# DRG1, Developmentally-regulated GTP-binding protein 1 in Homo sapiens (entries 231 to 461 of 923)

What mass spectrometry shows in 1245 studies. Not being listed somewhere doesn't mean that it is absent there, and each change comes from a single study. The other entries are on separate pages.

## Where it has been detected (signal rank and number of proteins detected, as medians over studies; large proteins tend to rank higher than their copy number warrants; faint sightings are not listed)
- AML blasts [no. 1300 of 5800 (2 studies, 640 to 1900)]
- CD4+ T cells [no. 1200 of 5200 (4 studies, 830 to 2100)]
- ML-2 cells [no. 1300 of 5800 (1 study)]
- cervical squamous cell carcinoma cells [no. 1300 of 6300 (1 study)]
- jejunal enteroids [no. 1400 of 6700 (1 study)]
- aortic endothelial cells [no. 1300 of 6100 (2 studies, 1200 to 1400)]
- DLD-1 cells [no. 1000 of 3800 (9 studies, middle half 870 to 1200)]
- PC-3 and PC-3M cells [no. 860 of 2600 (1 study)]
- 143B cells [no. 1100 of 4500 (1 study)]
- THP-1 cells [no. 1100 of 4400 (19 studies, middle half 1000 to 1500)]
- HPB-ALL cells [no. 960 of 3200 (1 study)]
- urothelial cells (Homo sapiens with BK polyomavirus) [no. 1500 of 7500 (1 study)]
- ovarian carcinoma [no. 1100 of 4400 (1 study)]
- HT-29 cells [no. 1500 of 7500 (5 studies, 910 to 2200)]
- OVSAHO cells [no. 1200 of 5000 (1 study)]
- urothelial tumor cells [no. 1000 of 3700 (1 study)]
- CCRF-CEM cells [no. 1000 of 3600 (1 study)]
- MM6 cells [no. 1300 of 5900 (1 study)]
- THP-1 cells (Homo sapiens with Semliki Forest virus) [no. 1200 of 4900 (1 study)]
- NCI-H1975 cells [no. 1300 of 5500 (2 studies, 1200 to 1300)]
- kidney endothelial cells [no. 1600 of 8500 (1 study)]
- H1792 cells [no. 920 of 2900 (1 study)]
- Ewing sarcoma cells [no. 1500 of 7300 (1 study)]
- lung endothelial cells [no. 1600 of 8500 (1 study)]
- MelJuSo cells [no. 1200 of 5000 (2 studies, 1100 to 1400)]
- 786-O cells [no. 690 of 1600 (3 studies, 300 to 1000)]
- gastric cancer cell lines [no. 1500 of 7500 (1 study)]
- osteoblasts [no. 1400 of 7100 (1 study)]
- bone marrow mesenchymal stem cells [no. 1100 of 4000 (3 studies, 880 to 1500)]
- rectal cancer [no. 1100 of 4000 (1 study)]
- H1299 cells [no. 1500 of 7300 (3 studies, 1300 to 1600)]
- PC-3 cells [no. 1300 of 5800 (10 studies, middle half 1100 to 1700)]
- HepG2 cells [no. 1300 of 5800 (21 studies, middle half 990 to 1500)]
- Expi293F cells [no. 1000 of 3400 (1 study)]
- OVCAR-8 cells [no. 1400 of 6000 (3 studies, 1000 to 1900)]
- LM3 cells [no. 1300 of 5300 (1 study)]
- CHP-212 cells [no. 770 of 1900 (1 study)]
- keratinocytes [no. 1100 of 4100 (6 studies, 470 to 2000)]
- A431/CCKBR cells [no. 1000 of 3500 (1 study)]
- T-ALL cells [no. 1500 of 7500 (1 study)]
- Huh7 cells (Homo sapiens with MERS coronavirus) [no. 1500 of 6900 (1 study)]
- HFFF-TERT fibroblasts [no. 1500 of 6900 (2 studies, 1100 to 1800)]
- HFFF-TERT fibroblasts (Homo sapiens with Vaccinia virus) [no. 1500 of 6900 (2 studies, 1100 to 1900)]
- OCI-AML2 cells [no. 1300 of 5200 (2 studies, 940 to 1600)]
- OE33 cells [no. 1200 of 4600 (2 studies)]
- LNCaP cells [no. 1400 of 6100 (6 studies, 430 to 1900)]
- brain organoids (Homo sapiens with Oropouche virus) [no. 1300 of 5200 (1 study)]
- umbilical vein endothelial cells [no. 1300 of 5600 (4 studies, 1000 to 1900)]
- Caco-2 cells [no. 1200 of 4500 (7 studies, 650 to 2000)]
- Ishikawa cells [no. 1300 of 5400 (2 studies, 1000 to 1600)]
- MD55A3 cells [no. 1600 of 7700 (1 study)]
- LP-1 cells [no. 1600 of 8100 (1 study)]
- MCF-7 cells [no. 1200 of 4600 (31 studies, middle half 1100 to 1400)]
- dermal lymphatic endothelial cells [no. 1200 of 4600 (1 study)]
- BT-549 cells [no. 1400 of 5900 (4 studies, 1300 to 2000)]
- MOLT-16 cells [no. 1000 of 3400 (1 study)]
- Huh7 cells (Homo sapiens with Dengue virus) [no. 770 of 1800 (1 study)]
- U251 cells [no. 1300 of 5400 (3 studies, 1300 to 1600)]
- pericytes (Homo sapiens with Human immunodeficiency virus 1 with Severe acute respiratory syndrome coronavirus 2) [no. 1500 of 6500 (1 study)]
- low-grade serous ovarian carcinoma cell lines [no. 1300 of 5500 (1 study)]
- bone marrow reticulocytes [no. 760 of 1700 (1 study)]
- LN-229 cells [no. 980 of 2900 (1 study)]
- neuroblastoma cells [no. 940 of 2700 (2 studies, 860 to 1000)]
- DKFZ-BT66 cells [no. 1400 of 5700 (1 study)]
- RMG-1 cells [no. 920 of 2500 (1 study)]
- MDA-MB-415 cells [no. 1200 of 4000 (1 study)]
- Huh7 cells [no. 1500 of 7000 (12 studies, middle half 1000 to 1800)]
- SeAx cells [no. 1100 of 3500 (1 study)]
- A549-ACE2 cells [no. 1400 of 5700 (3 studies, 860 to 1600)]
- ERα-CALUX cells [no. 1300 of 4700 (1 study)]
- KYSE-270 cells [no. 1700 of 8300 (1 study)]
- peripheral blood leukemia cells [no. 1400 of 5600 (3 studies, 1300 to 1400)]
- SQ20B cells [no. 1000 of 3200 (1 study)]
- cardiac endothelial cells [no. 1700 of 8400 (1 study)]
- activated CD4+ T cells [no. 1100 of 3400 (1 study)]
- A549-ACE2 cells (Homo sapiens with Severe acute respiratory syndrome coronavirus 2) [no. 1400 of 5700 (3 studies, 880 to 1500)]
- MCF10A cells [no. 1400 of 5600 (9 studies, middle half 1300 to 1800)]
- RERF-LC-KJ cells [no. 1100 of 3300 (1 study)]
- CD8+ CAR-T cells [no. 1500 of 6400 (1 study)]
- peripheral blood AML blasts [no. 1400 of 5500 (1 study)]
- CHLA-266 cells [no. 970 of 2700 (1 study)]
- HCC1937 cells [no. 1200 of 4100 (1 study)]
- HBEC3-KT cells [no. 1300 of 4600 (1 study)]
- NCI-H2030 cells [no. 1400 of 5600 (2 studies, 1300 to 1500)]
- WPMY-1 cells [no. 1000 of 3100 (1 study)]
- trophoblast stem cells [no. 1400 of 5200 (2 studies, 1100 to 1700)]
- pancreatic cancer cells [no. 1500 of 6300 (3 studies, 750 to 2400)]
- blood outgrowth endothelial cells [no. 1700 of 8300 (1 study)]
- KG-1a cells [no. 1500 of 6000 (1 study)]
- prostate cancer cells [no. 1700 of 8400 (2 studies, 1100 to 2300)]
- telencephalic organoids [no. 1400 of 5900 (1 study)]
- UM-UC-3 cells [no. 1200 of 4100 (2 studies, 600 to 1800)]
- brain microvascular endothelial cells [no. 1300 of 4900 (5 studies, 1300 to 1600)]
- tumor [no. 1500 of 6200 (1 study)]
- metastatic tumor [no. 860 of 2100 (1 study)]
- SK-BR-3 cells [no. 1300 of 4400 (2 studies, 780 to 1700)]
- MEL202 R625G-DEG cells [no. 1700 of 7900 (1 study)]
- RCC4 cells [no. 1500 of 6300 (1 study)]
- liver endothelial cells [no. 1700 of 8400 (1 study)]
- intestinal epithelial cell monolayers [no. 1400 of 5500 (1 study)]
- epidermis of skin equivalent [no. 1200 of 3700 (1 study)]
- jejunal mucosa [no. 1500 of 6400 (1 study)]
- cerebral organoids [no. 1400 of 5400 (7 studies, 1300 to 1900)]
- RC-K8 cells [no. 1700 of 7800 (1 study)]
- MKN45 cells [no. 950 of 2400 (1 study)]
- U-87 MG cells [no. 1400 of 5200 (4 studies, 890 to 1700)]
- CD4+ CAR-T cells [no. 1400 of 5100 (1 study)]
- C-33 A cells [no. 710 of 1400 (1 study)]
- 92-1 cells [no. 1100 of 2900 (1 study)]
- KCNR cells [no. 1800 of 8700 (1 study)]
- A549-ACE2 cells (Homo sapiens with Severe acute respiratory syndrome-related coronavirus) [no. 1500 of 5700 (1 study)]
- ECRF24 cells [no. 1100 of 3300 (1 study)]
- Tig120 fibroblasts [no. 1100 of 3500 (1 study)]
- mesenchymal stem cells [no. 1400 of 5100 (4 studies, 1100 to 1500)]
- MKL-1 cells (Homo sapiens with Merkel cell polyomavirus) [no. 1200 of 3900 (1 study)]
- renal proximal tubular epithelial cells (Homo sapiens with BK polyomavirus) [no. 1700 of 7500 (1 study)]
- germinal vesicle oocytes [no. 1500 of 6000 (1 study)]
- bladder cancer cell lines [no. 1400 of 4900 (1 study)]
- SW1710 cells [no. 980 of 2500 (1 study)]
- LGG275 astrocytoma cells [no. 1400 of 5300 (1 study)]
- luminal progenitor cells [no. 1500 of 5800 (1 study)]
- AC16 cells (Homo sapiens with Severe acute respiratory syndrome coronavirus 2) [no. 1300 of 4400 (1 study)]
- BEAS-2B cells [no. 1400 of 5100 (2 studies, 1400 to 1500)]
- Mono-Mac-6 cells [no. 1500 of 6000 (1 study)]
- naive T cells [no. 1400 of 5400 (1 study)]
- pericytes (Homo sapiens with Severe acute respiratory syndrome coronavirus 2) [no. 1600 of 6500 (1 study)]
- MDA-MB-231 cells [no. 1300 of 4700 (33 studies, middle half 1100 to 1600)]
- ARPE-19 cells [no. 1600 of 6600 (2 studies)]
- kidney tubules [no. 1400 of 5000 (1 study)]
- renal proximal tubular epithelial cells [no. 1700 of 7500 (1 study)]
- diffuse intrinsic pontine glioma cells [no. 1000 of 2600 (1 study)]
- H460 cells [no. 1400 of 4800 (2 studies)]
- Burkitt lymphoma tumor [no. 1400 of 4900 (1 study)]
- CHME3 cells [no. 1200 of 3800 (1 study)]
- microglia [no. 1700 of 7200 (1 study)]
- iPSC-derived neurons [no. 1600 of 6800 (6 studies, 550 to 3100)]
- P12-ICHIKAWA cells [no. 1100 of 3300 (1 study)]
- DU145 cells [no. 1600 of 6200 (2 studies, 1100 to 2000)]
- Mast97 cells [no. 1900 of 8700 (1 study)]
- Caki-2 cells [no. 1100 of 3300 (1 study)]
- ACHN cells [no. 1200 of 3400 (1 study)]
- iPSC-derived microglia [no. 1600 of 6700 (2 studies, 1300 to 1900)]
- Hs 578T cells [no. 1500 of 5600 (2 studies, 1300 to 1700)]
- NCI-H1650 cells [no. 1200 of 3300 (1 study)]
- enteroids [no. 1600 of 6300 (1 study)]
- NCH82 cells [no. 1000 of 2600 (1 study)]
- SEM cells [no. 1800 of 8100 (1 study)]
- mammary epithelial and breast cancer cell lines [no. 1300 of 4300 (1 study)]
- SK-MEL-2 cells [no. 1600 of 6600 (1 study)]
- dermal fibroblasts [no. 1500 of 5700 (9 studies, middle half 1300 to 1800)]
- OCI-AML3 cells [no. 1300 of 4300 (3 studies, 1000 to 1500)]
- breast [no. 1500 of 5900 (3 studies, 1300 to 3500)]
- cytotrophoblast progenitor cells [no. 1100 of 2900 (1 study)]
- double-positive cells [no. 1500 of 5800 (1 study)]
- PEER cells [no. 1200 of 3400 (1 study)]
- C-28/I2 cells [no. 1200 of 3800 (1 study)]
- bronchial epithelial cells (Homo sapiens with Severe acute respiratory syndrome-related coronavirus) [no. 1500 of 5400 (1 study)]
- oral squamous cell carcinoma [no. 1400 of 4600 (1 study)]
- articular chondrocytes [no. 1700 of 7200 (1 study)]
- endometrial organoids [no. 660 of 1100 (1 study)]
- HPNE cells [no. 1400 of 4900 (1 study)]
- MCF7 and T47D cells [no. 1800 of 7400 (1 study)]
- HD-MB03 cells [no. 1300 of 4300 (2 studies, 830 to 1900)]
- MUTZ-3 cells [no. 1300 of 4200 (1 study)]
- HFFF-TERT fibroblasts (Homo sapiens with Human betaherpesvirus 5) [no. 1700 of 7000 (2 studies, 1500 to 1900)]
- ME-1 cells [no. 1600 of 5800 (1 study)]
- A549 cells (Homo sapiens with Severe acute respiratory syndrome coronavirus 2) [no. 1300 of 4100 (4 studies, 1100 to 1500)]
- meibomian gland carcinoma cells [no. 1300 of 3800 (1 study)]
- iPSC-derived myoblasts [no. 1600 of 5700 (1 study)]
- fibroblasts (Homo sapiens with Murine respirovirus) [no. 1800 of 7300 (1 study)]
- LOUCY cells [no. 1300 of 3600 (1 study)]
- Huh7 cells (Homo sapiens with Severe acute respiratory syndrome coronavirus 2) [no. 1600 of 5900 (2 studies, 1400 to 1700)]
- peripheral blood mononuclear cells [no. 1600 of 5900 (5 studies, 1300 to 2200)]
- oral squamous cell carcinoma tissue [no. 860 of 1700 (1 study)]
- blastocyst [no. 1600 of 5800 (1 study)]
- MCF7-TR cells [no. 750 of 1300 (1 study)]
- intestine [no. 1100 of 2600 (1 study)]
- valve interstitial cells [no. 1800 of 7600 (1 study)]
- glioblastoma cells [no. 1700 of 6400 (5 studies, 1200 to 2400)]
- KBM-7 cells [no. 1800 of 7500 (1 study)]
- iPSC-derived cardiac cells [no. 1700 of 6800 (1 study)]
- endothelial cells [no. 1400 of 4300 (1 study)]
- SNU-387 cells [no. 1700 of 6300 (2 studies, 960 to 2400)]
- UPMM3 cells [no. 1200 of 3200 (1 study)]
- bronchial epithelial cells (Homo sapiens with Severe acute respiratory syndrome coronavirus 2) [no. 1600 of 5400 (1 study)]
- CD34+ bone marrow cells [no. 1400 of 4100 (1 study)]
- H4 cells [no. 1500 of 5100 (1 study)]
- Caki-1 cells [no. 1100 of 2800 (2 studies, 970 to 1300)]
- HK-2 cells [no. 1500 of 4600 (2 studies, 1200 to 1700)]
- SUP-T1 cells [no. 1100 of 2700 (2 studies, 960 to 1300)]
- T cells [no. 1400 of 4200 (6 studies, 670 to 2100)]
- low-density neutrophils [no. 1200 of 3200 (1 study)]
- MAST109 cells [no. 2000 of 8700 (1 study)]
- HSB-2 cells [no. 1200 of 3300 (1 study)]
- SCC-25 cells [no. 1200 of 3300 (1 study)]
- NCI-H292 cells [no. 970 of 2000 (1 study)]
- ventricular zone [no. 1100 of 2600 (1 study)]
- esophagus [no. 1300 of 3400 (5 studies, 1000 to 2100)]
- LS174T cells [no. 1500 of 4700 (2 studies, 1200 to 1800)]
- HPAF-II cells [no. 1300 of 3800 (2 studies, 1300 to 1400)]
- RPE1 cells [no. 1200 of 3000 (5 studies, 660 to 1800)]
- monocytes (Homo sapiens with Zika virus) [no. 1200 of 2800 (1 study)]
- hCMEC/D3 cells [no. 1600 of 5500 (2 studies, 1400 to 1800)]
- RH36 cells [no. 1400 of 4300 (1 study)]
- UPMM2 cells [no. 1200 of 3000 (1 study)]
- memory T cells [no. 1600 of 5500 (1 study)]
- cortical organoids [no. 1500 of 4900 (4 studies, 1200 to 1800)]
- THP-1 macrophages [no. 1500 of 4800 (8 studies, middle half 1500 to 1700)]
- HEK293T cells (Homo sapiens with Severe acute respiratory syndrome coronavirus 2) [no. 1600 of 5200 (1 study)]
- skin [no. 1300 of 3700 (7 studies, 1000 to 1900)]
- C3A cells [no. 1300 of 3400 (1 study)]
- induced regulatory T cells [no. 1300 of 3500 (1 study)]
- primary hepatocytes [no. 1600 of 5400 (2 studies, 1400 to 1900)]
- neurons [no. 1700 of 5800 (1 study)]
- A549-hACE2 cells (Homo sapiens with Severe acute respiratory syndrome coronavirus 2) [no. 1800 of 6700 (1 study)]
- liver metastasis [no. 1900 of 7000 (1 study)]
- VL-17A cells [no. 1700 of 6100 (1 study)]
- KMS-34 cells [no. 1500 of 4700 (1 study)]
- SK-N-BE(2)-C cells [no. 1500 of 4700 (1 study)]
- Purkinje cells [no. 1300 of 3400 (1 study)]
- SK-MEL-239 cells [no. 1500 of 4700 (1 study)]
- PeTa cells [no. 1400 of 3700 (1 study)]
- HFF-1 cells [no. 1500 of 4700 (4 studies, 1500 to 2000)]
- endometrium [no. 1400 of 4000 (1 study)]
- fibroblasts [no. 1700 of 5700 (6 studies, 970 to 2600)]
- embryoid bodies [no. 1900 of 7200 (1 study)]
- Huh7 cells (Homo sapiens with Poliovirus) [no. 950 of 1800 (1 study)]
- RPTEC/TERT1 cells [no. 1300 of 3300 (2 studies, 1000 to 1600)]
- LPS141 cells [no. 1800 of 6600 (1 study)]
- VM-Cub-1 cells [no. 1100 of 2400 (1 study)]
- dentate gyrus [no. 1600 of 4900 (1 study)]